== SAFB-like transcription modulator (Sltm), Mus musculus (entries 1 to 170 of 341) ==

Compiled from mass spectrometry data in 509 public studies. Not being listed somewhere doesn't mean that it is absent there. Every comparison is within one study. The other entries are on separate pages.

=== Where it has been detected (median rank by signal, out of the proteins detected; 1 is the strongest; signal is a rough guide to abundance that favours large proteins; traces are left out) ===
- MH22a cells | no. 220 of 6300 (1 study)
- induced regulatory T cells | no. 190 of 3800 (1 study)
- lymph node T cells | no. 420 of 7000 (1 study)
- colon epithelium (Mus musculus with Citrobacter rodentium) | no. 560 of 6300 (1 study)
- embryo head | no. 640 of 7400 (1 study)
- naive CD4+ T cells | no. 520 of 3800 (3 studies, 470 to 1200)
- round spermatids | no. 670 of 6100 (2 studies, 560 to 770)
- γδT17 cells | no. 680 of 6100 (1 study)
- ML-1 cells | no. 740 of 7000 (1 study)
- T cells | no. 700 of 6100 (3 studies, 370 to 1300)
- NSC-34 cells | no. 840 of 6300 (1 study)
- Paneth cells (Mus musculus with Salmonella enterica) | no. 780 of 4600 (1 study)
- Paneth cells | no. 800 of 4600 (1 study)
- cortical neurons | no. 870 of 5500 (5 studies, 410 to 1500)
- J774A.1 cells (Mus musculus with Mycobacterium smegmatis) | no. 250 of 430 (1 study)
- naive CD8+ T cells | no. 850 of 4700 (2 studies, 600 to 1100)
- liver sinusoidal endothelial cells | no. 990 of 6500 (1 study)
- bone marrow inflammatory monocytes | no. 1000 of 6700 (1 study)
- spinal cord stem cell cultures | no. 880 of 4900 (1 study)
- Th17 cells | no. 880 of 4600 (2 studies, 430 to 1300)
- B cells | no. 1000 of 6000 (3 studies, 490 to 1400)
- spleen B cells | no. 1000 of 5900 (2 studies, 920 to 1100)
- hepatoma cells | no. 1200 of 8600 (1 study)
- activated CD4+ T cells | no. 920 of 4600 (2 studies, 520 to 1300)
- forebrain | no. 1200 of 7600 (1 study)
- pancreatic cancer cells | no. 1200 of 7100 (1 study)
- B16 cells | no. 1100 of 5600 (1 study)
- B16-F10 cells | no. 1200 of 7400 (1 study)
- forebrain excitatory neurons | no. 1000 of 4700 (1 study)
- intestinal crypts | no. 900 of 3800 (2 studies, 450 to 1400)
- Th2 cells | no. 1200 of 7200 (2 studies, 900 to 1600)
- LLC cells | no. 1100 of 5500 (1 study)
- spinal cord neural stem cells | no. 1100 of 5400 (1 study)
- cortical neurons (Mus musculus with West Nile virus) | no. 1100 of 4800 (1 study)
- blood basophils | no. 940 of 3700 (1 study)
- blood progenitor cells | no. 1400 of 8300 (1 study)
- BV-2 cells | no. 1200 of 6100 (4 studies, 920 to 3400)
- inhibitory forebrain neurons | no. 970 of 3800 (1 study)
- peritoneal exudate cells | no. 1100 of 4700 (1 study)
- preMegE bone marrow progenitors | no. 1000 of 4200 (1 study)
- hematopoietic stem cells | no. 1200 of 5100 (2 studies, 930 to 1400)
- CD8+ T cells | no. 1300 of 6500 (14 studies, middle half 1100 to 2100)
- cardiac endothelial cells | no. 800 of 2100 (1 study)
- blood myeloid cells | no. 1400 of 6000 (1 study)
- cancer-associated fibroblasts | no. 1300 of 5500 (1 study)
- N9 microglia | no. 1400 of 6300 (1 study)
- cerebral microvessels | no. 850 of 2300 (1 study)
- Neuro-2a cells | no. 1500 of 6900 (3 studies, 1100 to 2000)
- marginal zone B cells | no. 1300 of 4900 (1 study)
- splenic marginal zone B cells | no. 1300 of 4900 (1 study)
- CD4+ T cells | no. 1400 of 6100 (9 studies, middle half 800 to 1400)
- C2C12 cells | no. 1400 of 6100 (2 studies, 65 to 2800)
- preCFU-E bone marrow progenitors | no. 1200 of 4400 (1 study)
- activated B cells | no. 1600 of 7800 (2 studies, 1300 to 1900)
- cortical cultures | no. 630 of 1100 (1 study)
- E0771 cells | no. 1500 of 6000 (1 study)
- J774A.1 cells | no. 1100 of 3200 (2 studies, 190 to 2000)
- glomerular endothelial cells | no. 1200 of 4000 (1 study)
- glomeruli | no. 1900 of 9700 (1 study)
- cortical astrocytes | no. 1600 of 6500 (1 study)
- intestinal organoids | no. 1300 of 4600 (3 studies, 1100 to 2400)
- IMG microglial cells | no. 1700 of 7700 (2 studies, 1200 to 2200)
- posterior presomitic mesoderm | no. 1700 of 7400 (1 study)
- thalamus | no. 1900 of 8800 (1 study)
- lineage-negative bone marrow cells | no. 1300 of 4000 (1 study)
- spinal cord macrophages | no. 1900 of 8400 (1 study)
- testis | no. 1900 of 8400 (5 studies, 870 to 7000)
- sperm | no. 1000 of 2700 (1 study)
- Hoxb8-FL cells | no. 1000 of 2600 (1 study)
- sublingual gland | no. 1300 of 3900 (1 study)
- anterior presomitic mesoderm | no. 1800 of 7500 (1 study)
- spermatogonia | no. 1600 of 5900 (2 studies, 1400 to 1800)
- LM3 cells | no. 1600 of 5800 (1 study)
- mast cells | no. 1700 of 6600 (1 study)
- mesangial cells | no. 1200 of 3500 (1 study)
- CGR8 cells | no. 1600 of 6000 (1 study)
- cytotoxic T cells | no. 1700 of 6600 (5 studies, 1600 to 2100)
- primary myoblasts | no. 1500 of 5000 (2 studies, 1100 to 1900)
- Ba/F3 cells | no. 1500 of 4900 (3 studies, 1500 to 1600)
- bone marrow pro/pre-B cells | no. 1400 of 4200 (1 study)
- colon (Mus musculus with Citrobacter rodentium) | no. 1500 of 4700 (1 study)
- natural killer cells | no. 1500 of 4600 (2 studies, 940 to 2100)
- dentate gyrus granule cell layer | no. 1400 of 3700 (1 study)
- MutuDC cells | no. 1800 of 6400 (1 study)
- Y1 cells | no. 1300 of 3400 (1 study)
- gastric epithelial cells | no. 1500 of 4400 (1 study)
- immortalized bone marrow-derived macrophages | no. 1500 of 4400 (5 studies, 900 to 3100)
- fibroblasts | no. 1800 of 6400 (2 studies, 1800 to 1900)
- microglia | no. 1800 of 6100 (8 studies, middle half 1400 to 2500)
- activated splenocytes | no. 1700 of 5000 (1 study)
- neural retina | no. 1900 of 6200 (2 studies, 1300 to 2600)
- embryo | no. 1800 of 5700 (1 study)
- spermatocytes | no. 2000 of 7000 (1 study)
- RAW264.7 cells | no. 1700 of 5100 (4 studies, 650 to 2100)
- bone marrow monocytes | no. 1600 of 4100 (1 study)
- alveolar type 2 cells | no. 1500 of 3700 (1 study)
- cortical GFP-negative cells | no. 1600 of 3900 (2 studies, 1500 to 1600)
- somites | no. 2200 of 7500 (1 study)
- embryonic stem cells | no. 1800 of 5000 (22 studies, middle half 1400 to 2100)
- diaphragm | no. 2000 of 6100 (1 study)
- head | no. 1900 of 5800 (1 study)
- lung tumor-derived cells | no. 1100 of 1800 (1 study)
- neural stem cells | no. 1600 of 4000 (3 studies, 1600 to 1700)
- colon epithelial cells | no. 1800 of 4700 (5 studies, 360 to 2100)
- Hepa 1-6 cells | no. 2000 of 6100 (2 studies)
- AML cells | no. 1900 of 5600 (1 study)
- mini-oocytes | no. 2000 of 6000 (1 study)
- skin fibroblasts | no. 1900 of 5400 (1 study)
- spleen | no. 2200 of 7000 (10 studies, middle half 1500 to 3200)
- pulmonary artery smooth muscle cells | no. 1200 of 2200 (1 study)
- BMA3.1A7 cells | no. 2000 of 5500 (1 study)
- lung adenocarcinoma cells | no. 2000 of 5500 (1 study)
- ovary | no. 2200 of 6900 (2 studies, 1400 to 3000)
- peritoneal mast cells | no. 1800 of 4700 (1 study)
- primary neurons | no. 2500 of 9200 (1 study)
- submandibular gland | no. 1700 of 3900 (1 study)
- neocortex | no. 1900 of 5100 (1 study)
- embryonic fibroblasts | no. 2000 of 5500 (21 studies, middle half 1700 to 2500)
- bone marrow neutrophils | no. 1700 of 3800 (2 studies, 1600 to 1800)
- paw skin | no. 2300 of 6900 (2 studies)
- retina | no. 1800 of 4500 (10 studies, middle half 1200 to 2500)
- lung tumor | no. 2000 of 5000 (2 studies, 1400 to 2500)
- hematopoietic progenitor cells | no. 2300 of 6600 (1 study)
- thymus | no. 2500 of 7900 (2 studies, 2300 to 2700)
- blastocyst | no. 1900 of 4400 (3 studies, 1900 to 2300)
- neuroblastoma tumor | no. 2600 of 8200 (2 studies, 2100 to 3000)
- glomerulus | no. 2000 of 5100 (4 studies, 1500 to 2900)
- bone marrow-derived macrophages | no. 2200 of 6100 (9 studies, middle half 1700 to 3100)
- cortical thymic epithelial cells | no. 1600 of 2900 (1 study)
- cecum | no. 1900 of 4200 (1 study)
- tenocytes | no. 2300 of 6200 (1 study)
- NIH-3T3 cells | no. 2100 of 5300 (6 studies, 580 to 3500)
- pluripotent stem cells | no. 2400 of 7000 (1 study)
- astrocytes | no. 2400 of 6800 (2 studies, 1600 to 3300)
- pancreatic islets | no. 2500 of 7200 (4 studies, 2000 to 3700)
- CLU177 cells | no. 1900 of 4100 (1 study)
- brain endothelial cells | no. 2100 of 4900 (4 studies, 2000 to 2500)
- intestinal epithelial cells | no. 2600 of 7300 (1 study)
- mIMCD-3 cells | no. 2100 of 5100 (2 studies, 1200 to 3100)
- hepatocytes | no. 2200 of 5300 (4 studies, 1700 to 2300)
- splenic red pulp macrophages | no. 2400 of 6400 (1 study)
- gastruloids | no. 2200 of 5000 (1 study)
- MEF cells | no. 2200 of 5100 (1 study)
- NCU10K cells | no. 1800 of 3600 (1 study)
- brain | no. 2400 of 6000 (25 studies, middle half 2100 to 3100)
- dorsal root ganglion | no. 2700 of 7900 (3 studies, 2700 to 3100)
- cerebral cortex | no. 2500 of 6300 (9 studies, middle half 1600 to 2800)
- lung fibroblasts | no. 2600 of 7100 (1 study)
- immortalized macrophages | no. 2200 of 4900 (1 study)
- synovial fluid cells | no. 1800 of 3100 (1 study)
- GT1-7 cells | no. 2000 of 4200 (1 study)
- hippocampal neurons | no. 2700 of 7300 (2 studies, 1800 to 3600)
- femur | no. 2500 of 6200 (1 study)
- leukemia stem cells | no. 2500 of 6100 (2 studies, 2400 to 2500)
- cerebellum | no. 2500 of 6000 (7 studies, 990 to 3600)
- macrophages | no. 2400 of 5500 (2 studies, 2100 to 2600)
- T-cell blasts | no. 2000 of 4100 (1 study)
- cardiomyocytes | no. 1900 of 3500 (2 studies, 610 to 3100)
- mammary tumor cells | no. 1700 of 2800 (2 studies, 1500 to 1900)
- Pfa1 cells | no. 2000 of 4100 (1 study)
- podocytes | no. 2400 of 5500 (2 studies, 1600 to 3100)
- pancreas | no. 2800 of 7400 (2 studies, 1800 to 3800)
- fetal liver HSPCs | no. 2000 of 3800 (1 study)
- muscle satellite cells | no. 1700 of 2700 (1 study)
- prefrontal cortex | no. 2400 of 5100 (3 studies, 2200 to 2600)
- small cell lung cancer cells | no. 2500 of 5700 (1 study)
- quadriceps muscle | no. 2100 of 4000 (1 study)
- liver endothelial cells | no. 2200 of 4100 (1 study)
- AML12 cells | no. 2200 of 4100 (3 studies, 980 to 3500)
- hippocampal CA pyramidal cell layer | no. 2100 of 3800 (1 study)